Prdx4 – Peroxiredoxin-4 in Mus musculus [O08807] (entries 1 to 266 of 533)

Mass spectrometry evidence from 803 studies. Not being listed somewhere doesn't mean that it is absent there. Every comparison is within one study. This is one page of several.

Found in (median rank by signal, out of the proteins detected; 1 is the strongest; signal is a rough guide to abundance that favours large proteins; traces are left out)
• bone marrow-derived macrophages (Mus musculus with Mycobacterium avium) [#3 of 2100 (1 study)]
• gonadal white adipocytes [#18 of 7600 (1 study)]
• Hepa 1-6 cells [#18 of 6100 (2 studies, 9 to 28)]
• lung adenocarcinoma cells [#22 of 5500 (1 study)]
• pluripotent stem cells [#34 of 7000 (1 study)]
• late 1-cell embryo [#34 of 5200 (2 studies, 31 to 37)]
• late 2-cell embryo [#36 of 5200 (2 studies, 31 to 40)]
• MII oocytes [#40 of 5200 (3 studies, 27 to 120)]
• cardiac outflow tract [#47 of 6200 (1 study)]
• midbrain [#47 of 5100 (1 study)]
• renal proximal tubule cells [#33 of 2000 (1 study)]
• 4-cell embryo [#34 of 2000 (3 studies, 27 to 84)]
• large intestine [#69 of 7300 (1 study)]
• 3T3-L1 adipocytes [#45 of 3000 (1 study)]
• morula [#42 of 2400 (4 studies, 7 to 83)]
• cecal submucosal edema [#41 of 2100 (1 study)]
• metaphase II oocytes [#38 of 1600 (1 study)]
• γδT17 cells [#75 of 6100 (1 study)]
• intestinal epithelial cells [#83 of 7300 (1 study)]
• blastocyst [#65 of 4200 (5 studies, 19 to 200)]
• gonadal adipose tissue [#83 of 6400 (1 study)]
• stomach [#92 of 7700 (3 studies, 78 to 120)]
• 8-cell embryo [#49 of 1900 (4 studies, 34 to 67)]
• 2-cell embryo [#56 of 1800 (2 studies, 33 to 78)]
• bone marrow-derived dendritic cells [#72 of 2900 (2 studies, 25 to 120)]
• mast cells [#110 of 6600 (1 study)]
• cultured microglia [#110 of 7000 (1 study)]
• C2C12 myoblasts [#59 of 1700 (1 study)]
• 1-cell embryo [#68 of 2000 (2 studies, 35 to 100)]
• spermatocytes [#130 of 7000 (1 study)]
• calvarial osteoblasts [#110 of 4800 (1 study)]
• intestinal villus [#54 of 1000 (1 study)]
• bone marrow-derived dendritic cells (Mus musculus with Murine coronavirus) [#88 of 2600 (1 study)]
• GT1-7 cells [#110 of 3700 (1 study)]
• MEF cells [#130 of 5100 (1 study)]
• splenic red pulp macrophages [#150 of 6400 (1 study)]
• saliva [#100 of 2700 (1 study)]
• nucleus pulposus [#140 of 4300 (1 study)]
• dentate gyrus granule cell layer [#130 of 3700 (1 study)]
• reprogrammed hepatocytes [#140 of 3800 (1 study)]
• activated T cells [#110 of 2300 (1 study)]
• paw skin [#190 of 6900 (2 studies, 90 to 300)]
• EpH4 cells [#100 of 1800 (1 study)]
• liver sinusoidal endothelial cells [#200 of 6500 (1 study)]
• Neuro-2a cells [#180 of 5200 (4 studies, 39 to 230)]
• round spermatids [#210 of 6100 (2 studies, 180 to 240)]
• embryo [#190 of 5400 (2 studies, 19 to 370)]
• Hoxb8-derived macrophages [#190 of 5100 (2 studies, 25 to 360)]
• CGR8 cells [#210 of 6000 (1 study)]
• tail tendon [#130 of 2300 (1 study)]
• distal colon [#210 of 6000 (1 study)]
• lymph node fibroblastic reticular cells [#150 of 2800 (1 study)]
• Pfa1 cells [#190 of 4100 (1 study)]
• adipose tissue [#250 of 6500 (1 study)]
• thoracic aorta [#270 of 7900 (1 study)]
• circle of Willis [#190 of 4000 (1 study)]
• back skin [#190 of 3600 (1 study)]
• Y1 cells [#180 of 3400 (1 study)]
• intestinal smooth muscle [#97 of 960 (1 study)]
• preosteoclasts [#230 of 5600 (1 study)]
• hippocampal CA pyramidal cell layer [#190 of 3800 (1 study)]
• neural stem cells [#200 of 4000 (3 studies, 33 to 1200)]
• Hoxb8 progenitor cells [#220 of 4800 (1 study)]
• proximal colon [#250 of 5900 (1 study)]
• full-grown oocytes [#190 of 3200 (2 studies, 100 to 270)]
• brain endothelial cells [#220 of 4300 (5 studies, 96 to 550)]
• cortical cultures [#180 of 2700 (2 studies, 96 to 250)]
• cortex [#220 of 4200 (3 studies, 140 to 1300)]
• pancreas [#180 of 2700 (5 studies, 150 to 290)]
• intestinal crypt (Paneth cell-enriched) [#110 of 1000 (1 study)]
• alveolar macrophages [#220 of 4000 (1 study)]
• hematopoietic progenitor cells [#290 of 6600 (1 study)]
• BV-2 cells [#280 of 6000 (5 studies, 8 to 510)]
• colonic mucus [#140 of 1500 (1 study)]
• pericytes [#260 of 5000 (1 study)]
• NCU10K cells [#220 of 3600 (1 study)]
• intestinal dendritic cells [#89 of 580 (1 study)]
• cortical cultures (Mus musculus with Human alphaherpesvirus 1) [#260 of 4100 (1 study)]
• hepatocytes [#290 of 5300 (4 studies, 66 to 770)]
• head [#310 of 5800 (1 study)]
• forepaw [#240 of 3500 (1 study)]
• pancreatic epithelial cells [#310 of 5400 (1 study)]
• testis [#290 of 4800 (10 studies, middle half 160 to 550)]
• soleus muscle [#280 of 4500 (6 studies, 150 to 2200)]
• RIL-175 cells [#180 of 1900 (1 study)]
• oocytes and preimplantation embryos [#220 of 2600 (1 study)]
• MutuDC cells [#360 of 6400 (1 study)]
• peripheral nerve [#250 of 2900 (1 study)]
• retinal progenitor cells [#320 of 4700 (1 study)]
• fetal liver HSPCs [#280 of 3800 (1 study)]
• LM3 cells [#350 of 5800 (1 study)]
• kidney cortex [#200 of 1800 (1 study)]
• bone marrow inflammatory monocytes [#380 of 6700 (1 study)]
• iKras PDAC cells [#340 of 5100 (1 study)]
• cerebellum [#360 of 5500 (9 studies, middle half 250 to 1300)]
• hepatoma cells [#460 of 8600 (1 study)]
• MIN6 cells [#370 of 5600 (2 studies, 33 to 710)]
• kidney abscess (Mus musculus with Staphylococcus aureus) [#230 of 2100 (1 study)]
• superior mesenteric artery [#250 of 2400 (1 study)]
• bone marrow stromal cells [#150 of 800 (1 study)]
• macrophages [#380 of 5500 (2 studies, 360 to 400)]
• calvaria [#350 of 4600 (1 study)]
• seminal vesicle fluid [#120 of 530 (2 studies, 66 to 170)]
• forearm bone [#420 of 6400 (1 study)]
• AML cells [#390 of 5600 (1 study)]
• germinal vesicle oocytes [#330 of 3800 (2 studies, 36 to 620)]
• ileum [#330 of 3800 (2 studies, 200 to 460)]
• MPC3 cells [#270 of 2500 (1 study)]
• lung neutrophils [#330 of 3800 (1 study)]
• intestinal organoids [#360 of 4600 (3 studies, 250 to 1800)]
• astrocytes [#450 of 6800 (2 studies, 50 to 840)]
• liver-recruited macrophages [#370 of 4600 (1 study)]
• NIH-3T3 cells [#360 of 4300 (9 studies, middle half 200 to 780)]
• peritoneal exudate cells [#380 of 4700 (1 study)]
• peritoneal mast cells [#380 of 4700 (1 study)]
• femur [#450 of 6200 (1 study)]
• right atrium [#420 of 5500 (2 studies, 400 to 440)]
• suprachiasmatic nucleus [#230 of 1500 (1 study)]
• mIMCD-3 cells [#420 of 5100 (2 studies, 220 to 620)]
• IMG microglial cells [#520 of 7700 (2 studies, 410 to 630)]
• trachea [#210 of 1300 (1 study)]
• cochlea [#210 of 1300 (1 study)]
• bEnd.3 cells [#430 of 5300 (2 studies, 180 to 690)]
• pancreatic islets [#460 of 5700 (6 studies, 77 to 1600)]
• microglia [#450 of 5600 (10 studies, middle half 340 to 630)]
• small intestine [#470 of 6000 (2 studies, 140 to 810)]
• immortalized bone marrow-derived macrophages [#410 of 4400 (5 studies, 15 to 1100)]
• liver endothelial cells [#390 of 4100 (1 study)]
• bone marrow-derived macrophages [#370 of 3600 (13 studies, middle half 69 to 610)]
• pre-B cells [#340 of 3000 (2 studies, 300 to 380)]
• abscess interface (Mus musculus with Staphylococcus aureus) [#290 of 2200 (1 study)]
• embryonic stem cells [#430 of 4900 (25 studies, middle half 230 to 600)]
• embryonic fibroblasts [#440 of 4800 (26 studies, middle half 230 to 620)]
• primary myoblasts [#450 of 5000 (2 studies, 410 to 490)]
• back skin dermis [#270 of 1900 (1 study)]
• ovary [#530 of 6900 (2 studies, 24 to 1000)]
• intestine [#510 of 6000 (4 studies, 200 to 1400)]
• RAW264.7 cells (Mus musculus with Streptococcus suis) [#350 of 2800 (1 study)]
• peritoneal macrophages [#550 of 6800 (1 study)]
• lung tumor-derived cells [#290 of 1800 (1 study)]
• pelvis [#530 of 6100 (1 study)]
• intestinal crypts [#420 of 3800 (2 studies, 77 to 760)]
• left atrium [#500 of 5300 (2 studies, 470 to 520)]
• hippocampal slice culture [#290 of 1800 (1 study)]
• type II pneumocytes [#280 of 1600 (1 study)]
• prostate [#380 of 3100 (2 studies, 360 to 400)]
• osteoclasts [#410 of 3400 (1 study)]
• muscle stem cells [#540 of 5900 (2 studies, 61 to 1000)]
• mammary tumor cells [#370 of 2700 (1 study)]
• sciatic nerve [#530 of 5500 (6 studies, 88 to 1400)]
• brown adipose tissue [#500 of 4800 (8 studies, middle half 130 to 2000)]
• gonadal white adipose tissue [#230 of 1000 (1 study)]
• MH22a cells [#570 of 6300 (1 study)]
• preCFU-E bone marrow progenitors [#490 of 4400 (1 study)]
• forebrain [#640 of 7600 (1 study)]
• primary hepatocytes [#520 of 4900 (2 studies, 120 to 920)]
• ear dermis [#330 of 2000 (1 study)]
• brain interstitial fluid [#170 of 510 (1 study)]
• gastruloids [#540 of 5000 (1 study)]
• fibroblasts [#600 of 6400 (2 studies, 360 to 850)]
• embryonic cerebral cortex [#600 of 6200 (2 studies, 160 to 1000)]
• triceps brachii muscle [#350 of 2000 (1 study)]
• podocytes [#580 of 5500 (2 studies, 230 to 940)]
• pancreatic beta cells [#410 of 2700 (2 studies, 120 to 700)]
• cecum [#510 of 4200 (1 study)]
• bone marrow pro/pre-B cells [#530 of 4200 (1 study)]
• heart infarct border zone [#440 of 2900 (1 study)]
• rectus femoris muscle [#430 of 2700 (1 study)]
• mesangial cells [#490 of 3500 (1 study)]
• oocytes [#380 of 2000 (8 studies, middle half 76 to 860)]
• colon crypt stem cells [#340 of 1600 (1 study)]
• marginal zone B cells [#600 of 4900 (1 study)]
• splenic marginal zone B cells [#600 of 4900 (1 study)]
• bone marrow [#580 of 4400 (4 studies, 100 to 1500)]
• skin [#450 of 2600 (4 studies, 110 to 650)]
• glomerular endothelial cells [#550 of 4000 (1 study)]
• preMegE bone marrow progenitors [#570 of 4200 (1 study)]
• colon enterocytes [#340 of 1500 (1 study)]
• bone marrow monocytes [#570 of 4100 (1 study)]
• spleen [#720 of 6300 (12 studies, middle half 330 to 1100)]
• small cell lung cancer cells [#690 of 5700 (1 study)]
• middle cerebral artery [#300 of 1100 (1 study)]
• C2C12 cells [#710 of 6100 (2 studies, 500 to 920)]
• immortalized macrophages [#540 of 3400 (2 studies, 33 to 1000)]
• liver [#620 of 4500 (91 studies, middle half 210 to 870)]
• CD4+ T cells [#730 of 6100 (9 studies, middle half 460 to 1200)]
• colon [#550 of 3300 (12 studies, middle half 330 to 870)]
• spermatogonia [#740 of 5900 (2 studies, 240 to 1200)]
• colon absorptive progenitor cells [#390 of 1600 (1 study)]
• kidney [#690 of 5100 (25 studies, middle half 190 to 1600)]
• quadriceps muscle [#590 of 3700 (2 studies, 140 to 1000)]
• tenocytes [#780 of 6200 (1 study)]
• pancreatic cancer cells [#840 of 7100 (1 study)]
• cortico-hippocampal neurons [#620 of 3800 (1 study)]
• lung [#770 of 5700 (19 studies, middle half 380 to 1300)]
• somites [#890 of 7500 (1 study)]
• T cells [#730 of 5100 (4 studies, 220 to 1000)]
• small intestine epithelium [#670 of 4200 (2 studies, 140 to 1200)]
• visceral adipose tissue [#820 of 6300 (2 studies, 480 to 1200)]
• subcutaneous white adipose tissue [#800 of 5900 (2 studies, 88 to 1500)]
• lung tumor [#740 of 5000 (2 studies, 620 to 870)]
• skin fibroblasts [#770 of 5400 (1 study)]
• colon secretory progenitor cells [#360 of 1100 (1 study)]
• posterior presomitic mesoderm [#910 of 7400 (1 study)]
• tendon [#580 of 3000 (2 studies, 560 to 600)]
• kidney medullary cells [#690 of 4200 (1 study)]
• anterior presomitic mesoderm [#930 of 7500 (1 study)]
• spinal cord stem cell cultures [#760 of 4900 (1 study)]
• neocortex [#780 of 5100 (1 study)]
• CLU177 cells [#700 of 4100 (1 study)]
• glomerulus [#710 of 4200 (5 studies, 66 to 1600)]
• Hoxb8-derived neutrophils [#690 of 3900 (1 study)]
• activated splenocytes [#780 of 5000 (1 study)]
• aortic root [#550 of 2400 (1 study)]
• left ventricle [#770 of 4800 (5 studies, 230 to 2400)]
• lineage-negative bone marrow cells [#710 of 4000 (1 study)]
• CD8+ T cells [#880 of 6100 (14 studies, middle half 490 to 2600)]
• Th2 cells [#960 of 7200 (2 studies, 780 to 1100)]
• dorsal root ganglion [#1000 of 7900 (3 studies, 830 to 1400)]
• small mesenteric artery [#380 of 1100 (1 study)]
• AML12 cells [#720 of 3900 (2 studies, 41 to 1400)]
• right ventricle [#820 of 4900 (3 studies, 320 to 2200)]
• RAW264.7 cells [#720 of 3800 (6 studies, 430 to 790)]
• heart left ventricle [#760 of 4200 (5 studies, 360 to 3400)]
• primary neurons [#1100 of 9200 (1 study)]
• lung fibroblasts [#1000 of 7100 (1 study)]
• spleen T cells [#690 of 3300 (1 study)]
• muscle-tendon junction [#700 of 3400 (1 study)]
• N9 microglia [#960 of 6300 (1 study)]
• MC3T3 cells [#270 of 480 (1 study)]
• cortical astrocytes [#1000 of 6500 (1 study)]
• aorta [#650 of 2800 (6 studies, 110 to 900)]
• neural progenitor cells [#600 of 2400 (3 studies, 500 to 680)]
• induced regulatory T cells [#770 of 3800 (1 study)]
• blood plasma [#410 of 1100 (3 studies, 270 to 550)]
• tibialis anterior muscle [#630 of 2500 (2 studies, 350 to 900)]
• subcutaneous adipose tissue [#990 of 6200 (2 studies, 740 to 1200)]
• cytotoxic T cells [#1000 of 6600 (5 studies, 550 to 1700)]
• neuroblastoma tumor [#1200 of 8200 (2 studies)]
• TtT/GF cells [#570 of 2000 (1 study)]
• heart [#840 of 4100 (27 studies, middle half 310 to 1700)]
• skeletal muscle [#810 of 3800 (9 studies, middle half 170 to 1400)]
• hippocampal neurons [#1200 of 8000 (1 study)]
• J774A.1 cells [#1000 of 5900 (1 study)]
• Hoxb8-FL cells [#700 of 2600 (1 study)]
• Pfa1 embryonic fibroblasts [#600 of 1900 (1 study)]
• cortical projection neurons [#520 of 1400 (1 study)]
• striatum [#1100 of 5800 (6 studies, 100 to 4900)]
• BMA3.1A7 cells [#1100 of 5500 (1 study)]
• naive CD4+ T cells [#880 of 3800 (3 studies, 880 to 950)]
• KP-1 cells [#860 of 3600 (1 study)]
• cerebrospinal fluid [#640 of 2000 (2 studies, 600 to 680)]
• inhibitory forebrain neurons [#890 of 3800 (1 study)]
• C2C12 myotubes [#890 of 3700 (4 studies, 59 to 1000)]
• cancer-associated fibroblasts [#1100 of 5500 (1 study)]
• brain [#1100 of 5300 (39 studies, middle half 640 to 2700)]
• spinal cord neural stem cells [#1100 of 5400 (1 study)]
• jejunum [#1100 of 5400 (3 studies, 280 to 1200)]
• CT26 cells [#710 of 2100 (1 study)]
• B cells [#1200 of 6000 (3 studies, 330 to 4600)]
• blood progenitor cells [#1400 of 8300 (1 study)]
• dorsal root ganglion macrophages [#680 of 1900 (1 study)]
• T-cell blasts [#1000 of 4100 (1 study)]
• kidney glomerulus [#1500 of 8800 (1 study)]
• Purkinje cells [#820 of 2600 (1 study)]
• brainstem [#1100 of 5000 (2 studies, 330 to 1900)]